# Arabidopsis thaliana BCA3 (Beta carbonic anhydrase 3)

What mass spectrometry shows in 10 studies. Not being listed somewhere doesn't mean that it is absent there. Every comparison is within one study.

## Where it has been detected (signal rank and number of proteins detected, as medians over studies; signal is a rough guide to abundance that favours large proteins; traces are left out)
  root — no. 940 of 4700 (2 studies, 840 to 1000)
  shoot — no. 2200 of 5200 (4 studies, 1200 to 3000)
  whole plant — no. 3200 of 10000 (1 study)
  leaf — no. 2300 of 3700 (1 study)
  seedling — no. 3900 of 5800 (1 study)

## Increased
  seedlings of Arabidopsis thaliana Col-0 | 150 mM NaCl for 2 days vs untreated, in Col-0 | 4.3x (n=3)
  12-day-old Arabidopsis thaliana seedlings | snap33-1 mutant vs wild type | 24x (n=3)